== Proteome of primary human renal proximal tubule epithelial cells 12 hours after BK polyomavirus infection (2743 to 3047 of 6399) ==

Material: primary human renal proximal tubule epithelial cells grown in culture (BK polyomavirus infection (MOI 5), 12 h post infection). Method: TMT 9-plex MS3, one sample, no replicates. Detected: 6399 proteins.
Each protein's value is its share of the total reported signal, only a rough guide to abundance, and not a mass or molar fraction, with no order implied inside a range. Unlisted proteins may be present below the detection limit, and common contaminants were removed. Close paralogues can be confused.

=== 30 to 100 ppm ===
gene	protein_name
AARSD1	Alanyl-tRNA editing protein Aarsd1
ABCB1	ATP-dependent translocase ABCB1
ACBD5	Acyl-CoA-binding domain-containing protein 5
ACTR3B	Actin-related protein 3B
ADAMTS1	A disintegrin and metalloproteinase with thrombospondin motifs 1
ADGRE5	Adhesion G protein-coupled receptor E5
AGFG1	Arf-GAP domain and FG repeat-containing protein 1
AKAP17A	A-kinase anchor protein 17A
ALAD	Delta-aminolevulinic acid dehydratase
ALG1	Chitobiosyldiphosphodolichol beta-mannosyltransferase
AQR	RNA helicase aquarius
ARHGAP24	Rho GTPase-activating protein 24
ARHGEF10	Rho guanine nucleotide exchange factor 10
ARHGEF18	Rho guanine nucleotide exchange factor 18
ARHGEF5	Rho guanine nucleotide exchange factor 5
ARL8B	ADP-ribosylation factor-like protein 8B
ARMC1	Armadillo repeat-containing protein 1
ARMC8	Armadillo repeat-containing protein 8
ARPIN	Arpin
ARPP19	cAMP-regulated phosphoprotein 19
ATL2	Atlastin-2
ATP2B4	Plasma membrane calcium-transporting ATPase 4
ATP2C1	Calcium-transporting ATPase type 2C member 1
ATP5MJ	ATP synthase F(0) complex subunit j, mitochondrial
AVL9	Late secretory pathway protein AVL9 homolog
BAZ1A	Bromodomain adjacent to zinc finger domain protein 1A
BCKDHA	2-oxoisovalerate dehydrogenase subunit alpha, mitochondrial
BICD1	Protein bicaudal D homolog 1
BIRC2	Baculoviral IAP repeat-containing protein 2
BOLA3	BolA-like protein 3
BOP1	Ribosome biogenesis protein BOP1
BORCS5	BLOC-1-related complex subunit 5
BPNT2	Golgi-resident adenosine 3',5'-bisphosphate 3'-phosphatase
BRIX1	Ribosome biogenesis protein BRX1 homolog
C11orf68	UPF0696 protein C11orf68
C7orf25	UPF0415 protein C7orf25
CACNA2D1	Voltage-dependent calcium channel subunit alpha-2/delta-1
CCPG1	Cell cycle progression protein 1
CD46	Membrane cofactor protein
CD58	Lymphocyte function-associated antigen 3
CD9	CD9 antigen
CDK1	Cyclin-dependent kinase 1
CEP170B	Centrosomal protein of 170 kDa protein B
CEP250	Centrosome-associated protein CEP250
CFAP298	Cilia- and flagella-associated protein 298
CHD1	Chromodomain-helicase-DNA-binding protein 1
CHORDC1	Cysteine and histidine-rich domain-containing protein 1
CIZ1	Cip1-interacting zinc finger protein
CLIP4	CAP-Gly domain-containing linker protein 4
CLYBL	Citramalyl-CoA lyase, mitochondrial
COASY	Bifunctional coenzyme A synthase
COG2	Conserved oligomeric Golgi complex subunit 2
COG4	Conserved oligomeric Golgi complex subunit 4
COG5	Conserved oligomeric Golgi complex subunit 5
COIL	Coilin
COMMD2	COMM domain-containing protein 2
COX14	Cytochrome c oxidase assembly protein COX14
COX6B1	Cytochrome c oxidase subunit 6B1
CRELD2	Protein disulfide isomerase CRELD2
CROCC	Rootletin
CRYBG3	Very large A-kinase anchor protein
CST3	Cystatin-C
CYRIB	CYFIP-related Rac1 interactor B
CZIB	CXXC motif containing zinc binding protein
DDT	D-dopachrome decarboxylase
DDX54	ATP-dependent RNA helicase DDX54
DEK	Protein DEK
DHCR24	Delta(24)-sterol reductase
DHODH	Dihydroorotate dehydrogenase (quinone), mitochondrial
DHRS7	Dehydrogenase/reductase SDR family member 7
DHX57	Putative ATP-dependent RNA helicase DHX57
DLG5	Disks large homolog 5
DNAJB12	DnaJ homolog subfamily B member 12
DNAJC9	DnaJ homolog subfamily C member 9
DNPEP	Aspartyl aminopeptidase
DNPH1	5-hydroxymethyl-dUMP N-hydrolase
DOCK5	Dedicator of cytokinesis protein 5
DOP1B	Protein DOP1B
DPCD	Protein DPCD
DPYSL5	Dihydropyrimidinase-related protein 5
DUSP3	Dual specificity protein phosphatase 3
EDC3	Enhancer of mRNA-decapping protein 3
EEFSEC	Selenocysteine-specific elongation factor
EHD3	EH domain-containing protein 3
EHMT1	Histone-lysine N-methyltransferase EHMT1
EIF2B2	Translation initiation factor eIF2B subunit beta
EML1	Echinoderm microtubule-associated protein-like 1
EML3	Echinoderm microtubule-associated protein-like 3
ENOPH1	Enolase-phosphatase E1
ERAL1	GTPase Era, mitochondrial
EXOC6B	Exocyst complex component 6B
FAM210A	Protein FAM210A
FASTKD2	FAST kinase domain-containing protein 2, mitochondrial
FAU	Ubiquitin-like protein FUBI
FCHSD2	F-BAR and double SH3 domains protein 2
FHL3	Four and a half LIM domains protein 3
FLYWCH2	FLYWCH family member 2
FNDC3A	Fibronectin type-III domain-containing protein 3A
FRG1	Protein FRG1
FTO	Alpha-ketoglutarate-dependent dioxygenase FTO
GALNT14	Polypeptide N-acetylgalactosaminyltransferase 14
GAPVD1	GTPase-activating protein and VPS9 domain-containing protein 1
GAR1	H/ACA ribonucleoprotein complex subunit 1
GGA2	ADP-ribosylation factor-binding protein GGA2
GNG5	Guanine nucleotide-binding protein G(I)/G(S)/G(O) subunit gamma-5
GOLGA1	Golgin subfamily A member 1
GPAT4	Glycerol-3-phosphate acyltransferase 4
GTPBP1	GTP-binding protein 1
H2BC20P	Putative histone H2B type 2-C
HCCS	Holocytochrome c-type synthase
HDHD5	Haloacid dehalogenase-like hydrolase domain-containing 5
HERC4	Probable E3 ubiquitin-protein ligase HERC4
HMGCS1	Hydroxymethylglutaryl-CoA synthase, cytoplasmic
HNRNPH2	Heterogeneous nuclear ribonucleoprotein H2
HOOK3	Protein Hook homolog 3
IDH3G	Isocitrate dehydrogenase [NAD] subunit gamma, mitochondrial
IL6ST	Interleukin-6 receptor subunit beta
INPPL1	Phosphatidylinositol 3,4,5-trisphosphate 5-phosphatase 2
INTS6	Integrator complex subunit 6
INTS7	Integrator complex subunit 7
ITGA1	Integrin alpha-1
ITPR2	Inositol 1,4,5-trisphosphate-gated calcium channel ITPR2
KIAA1191	Putative monooxygenase p33MONOX
KIF11	Kinesin-like protein KIF11
KIF3A	Kinesin-like protein KIF3A
LAMTOR3	Ragulator complex protein LAMTOR3
LARP4	La-related protein 4
LIG4	DNA ligase 4
LLGL1	Lethal(2) giant larvae protein homolog 1
LONP2	Lon protease homolog 2, peroxisomal
LPIN1	Phosphatidate phosphatase LPIN1
LYAR	Cell growth-regulating nucleolar protein
LYSMD1	LysM and putative peptidoglycan-binding domain-containing protein 1
LZTFL1	Leucine zipper transcription factor-like protein 1
MAGOHB	Protein mago nashi homolog 2
MAP4K3	Mitogen-activated protein kinase kinase kinase kinase 3
MAP4K5	Mitogen-activated protein kinase kinase kinase kinase 5
MAPK3	Mitogen-activated protein kinase 3
MAVS	Mitochondrial antiviral-signaling protein
MDN1	Midasin
MIB1	E3 ubiquitin-protein ligase MIB1
MIDEAS	Mitotic deacetylase-associated SANT domain protein
MINDY3	Ubiquitin carboxyl-terminal hydrolase MINDY-3
MLKL	Mixed lineage kinase domain-like protein
MME	Neprilysin
MOB4	MOB-like protein phocein
MOSPD2	Motile sperm domain-containing protein 2
MPZL1	Myelin protein zero-like protein 1
MRPL14	Large ribosomal subunit protein uL14m
MRPL30	Large ribosomal subunit protein uL30m
MRPL38	Large ribosomal subunit protein mL38
MRPL40	Large ribosomal subunit protein mL40
MRPL46	Large ribosomal subunit protein mL46
MRPL50	Large ribosomal subunit protein mL50
MRPS18A	Large ribosomal subunit protein mL66
MRPS18B	Small ribosomal subunit protein mS40
MRPS26	Small ribosomal subunit protein mS26
MRPS35	Small ribosomal subunit protein mS35
MRPS6	Small ribosomal subunit protein bS6m
MT2A	Metallothionein-2
MTMR1	Myotubularin-related protein 1
NCBP3	Nuclear cap-binding protein subunit 3
NCOR1	Nuclear receptor corepressor 1
NDUFA2	NADH dehydrogenase [ubiquinone] 1 alpha subcomplex subunit 2
NDUFA5	NADH dehydrogenase [ubiquinone] 1 alpha subcomplex subunit 5
NDUFA7	NADH dehydrogenase [ubiquinone] 1 alpha subcomplex subunit 7
NDUFB11	NADH dehydrogenase [ubiquinone] 1 beta subcomplex subunit 11, mitochondrial
NDUFB7	NADH dehydrogenase [ubiquinone] 1 beta subcomplex subunit 7
NDUFB9	NADH dehydrogenase [ubiquinone] 1 beta subcomplex subunit 9
NEK1	Serine/threonine-protein kinase Nek1
NELFE	Negative elongation factor E
NIPBL	Nipped-B-like protein
NMNAT1	Nicotinamide/nicotinic acid mononucleotide adenylyltransferase 1
NOC2L	Nucleolar complex protein 2 homolog
NOP14	Nucleolar protein 14
NSA2	Ribosome biogenesis protein NSA2 homolog
NTPCR	Cancer-related nucleoside-triphosphatase
NUBPL	Iron-sulfur cluster transfer protein NUBPL
NXF1	Nuclear RNA export factor 1
OSBPL3	Oxysterol-binding protein-related protein 3
PAF1	RNA polymerase II-associated factor 1 homolog
PAM	Peptidyl-glycine alpha-amidating monooxygenase
PDCL3	Phosducin-like protein 3
PDSS2	All trans-polyprenyl-diphosphate synthase PDSS2
PDZD8	PDZ domain-containing protein 8
PFKFB3	6-phosphofructo-2-kinase/fructose-2,6-bisphosphatase 3
PGRMC2	Membrane-associated progesterone receptor component 2
PHF6	PHD finger protein 6
PHIP	PH-interacting protein
PHYH	Phytanoyl-CoA dioxygenase, peroxisomal
PIK3R4	Phosphoinositide 3-kinase regulatory subunit 4
PIN4	Peptidyl-prolyl cis-trans isomerase NIMA-interacting 4
PKN2	Serine/threonine-protein kinase N2
PLA2G15	Lysosomal phospholipase A and acyltransferase
POLA1	DNA polymerase alpha catalytic subunit
PPIL4	Peptidyl-prolyl cis-trans isomerase-like 4
PPP1R13L	RelA-associated inhibitor
PPP2CA	Serine/threonine-protein phosphatase 2A catalytic subunit alpha isoform
PPP3CB	Serine/threonine-protein phosphatase 2B catalytic subunit beta isoform
PPT1	Palmitoyl-protein thioesterase 1
PRKAA2	5'-AMP-activated protein kinase catalytic subunit alpha-2
PRKAB2	5'-AMP-activated protein kinase subunit beta-2
PRKAR1B	cAMP-dependent protein kinase type I-beta regulatory subunit
PROM1	Prominin-1
PTK7	Inactive tyrosine-protein kinase 7
PTRH1	Peptidyl-tRNA hydrolase
PTRH2	Peptidyl-tRNA hydrolase 2, mitochondrial
QKI	KH domain-containing RNA-binding protein QKI
QNG1	Queuosine 5'-phosphate N-glycosylase/hydrolase
RAB21	Ras-related protein Rab-21
RAB22A	Ras-related protein Rab-22A
RAB2A	Ras-related protein Rab-2A
RAB3B	Ras-related protein Rab-3B
RAB9A	Ras-related protein Rab-9A
RACGAP1	Rac GTPase-activating protein 1
RAP1A	Ras-related protein Rap-1A
RBBP7	Histone-binding protein RBBP7
RBM12	RNA-binding protein 12
RBM15	RNA-binding protein 15
RBM47	RNA-binding protein 47
RFC3	Replication factor C subunit 3
RMDN1	Regulator of microtubule dynamics protein 1
RMDN2	Regulator of microtubule dynamics protein 2
RNF20	E3 ubiquitin-protein ligase BRE1A
RPA3	Replication protein A 14 kDa subunit
RPL7L1	Ribosomal protein uL30-like
RRP7A	Ribosomal RNA-processing protein 7 homolog A
SAP130	Histone deacetylase complex subunit SAP130
SCYL1	N-terminal kinase-like protein
SEC24A	Protein transport protein Sec24A
SESTD1	SEC14 domain and spectrin repeat-containing protein 1
SH3KBP1	SH3 domain-containing kinase-binding protein 1
SIRT5	NAD-dependent protein deacylase sirtuin-5, mitochondrial
SMAD4	Mothers against decapentaplegic homolog 4
SMN1	Survival motor neuron protein
SMYD2	N-lysine methyltransferase SMYD2
SNRPD3	Small nuclear ribonucleoprotein Sm D3
SNTB2	Beta-2-syntrophin
SORT1	Sortilin
SPECC1	Cytospin-B
SPEN	Msx2-interacting protein
SPG7	Mitochondrial inner membrane m-AAA protease component paraplegin
SQLE	Squalene monooxygenase
SQSTM1	Sequestosome-1
SRBD1	S1 RNA-binding domain-containing protein 1
SRPK1	SRSF protein kinase 1
SRSF9	Serine/arginine-rich splicing factor 9
STK25	Serine/threonine-protein kinase 25
STK3	Serine/threonine-protein kinase 3
STRBP	Spermatid perinuclear RNA-binding protein
STX5	Syntaxin-5
SYNRG	Synergin gamma
SYPL1	Synaptophysin-like protein 1
TAOK3	Serine/threonine-protein kinase TAO3
TARS2	Threonine--tRNA ligase, mitochondrial
TAX1BP1	Tax1-binding protein 1
TBC1D23	TBC1 domain family member 23
TBL3	Transducin beta-like protein 3
TCF20	Transcription factor 20
TDP1	Tyrosyl-DNA phosphodiesterase 1
TEP1	Telomerase protein component 1
TFG	Protein TFG
TFIP11	Tuftelin-interacting protein 11
THADA	tRNA (32-2'-O)-methyltransferase regulator THADA
THBS2	Thrombospondin-2
TIMM10	Mitochondrial import inner membrane translocase subunit Tim10
TIMM23B	Mitochondrial import inner membrane translocase subunit Tim23B
TIMMDC1	Complex I assembly factor TIMMDC1, mitochondrial
TLR3	Toll-like receptor 3
TMEM59	Transmembrane protein 59
TNFRSF10B	Tumor necrosis factor receptor superfamily member 10B
TOMM22	Mitochondrial import receptor subunit TOM22 homolog
TOR1AIP2	Torsin-1A-interacting protein 2
TPD52	Tumor protein D52
TRAPPC12	Trafficking protein particle complex subunit 12
TRAPPC6B	Trafficking protein particle complex subunit 6B
TRIM56	E3 ubiquitin-protein ligase TRIM56
TSNAX	Translin-associated protein X
TTF2	Transcription termination factor 2
TUBB4A	Tubulin beta-4A chain
UBFD1	Ubiquitin domain-containing protein UBFD1
UBXN6	UBX domain-containing protein 6
UNC13B	Protein unc-13 homolog B
USP25	Ubiquitin carboxyl-terminal hydrolase 25
USP34	Ubiquitin carboxyl-terminal hydrolase 34
UTP15	U3 small nucleolar RNA-associated protein 15 homolog
UTP4	U3 small nucleolar RNA-associated protein 4 homolog
UXS1	UDP-glucuronic acid decarboxylase 1
VARS2	Valine--tRNA ligase, mitochondrial
VRK2	Serine/threonine-protein kinase VRK2
VTI1B	Vesicle transport through interaction with t-SNAREs homolog 1B
WASHC4	WASH complex subunit 4
WASL	Actin nucleation-promoting factor WASL
WDFY3	WD repeat and FYVE domain-containing protein 3
WDR19	WD repeat-containing protein 19
WDR46	WD repeat-containing protein 46
WDR74	WD repeat-containing protein 74
WDR77	Methylosome protein WDR77
WTAP	Pre-mRNA-splicing regulator WTAP
XIAP	E3 ubiquitin-protein ligase XIAP
YTHDC1	YTH domain-containing protein 1
YTHDC2	3'-5' RNA helicase YTHDC2
ZC3H11A	Zinc finger CCCH domain-containing protein 11A
ZMYM4	Zinc finger MYM-type protein 4
ZRANB2	Zinc finger Ran-binding domain-containing protein 2